== Ig-like domain-containing protein (Q8NEJ1), Homo sapiens ==

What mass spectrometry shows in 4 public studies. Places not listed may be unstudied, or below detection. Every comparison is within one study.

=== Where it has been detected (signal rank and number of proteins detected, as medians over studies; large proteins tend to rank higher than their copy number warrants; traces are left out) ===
• intervertebral disc (Homo sapiens with Mycobacterium tuberculosis) — rank 14 of 1400 (1 study)
• intervertebral disc — rank 28 of 1400 (1 study)
• carotid artery — rank 60 of 370 (1 study)
• interventricular septum — rank 3000 of 5400 (1 study)

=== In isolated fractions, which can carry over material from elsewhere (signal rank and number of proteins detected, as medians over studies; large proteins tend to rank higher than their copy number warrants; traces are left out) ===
• breast milk, milk serum — rank 6 of 200 (1 study)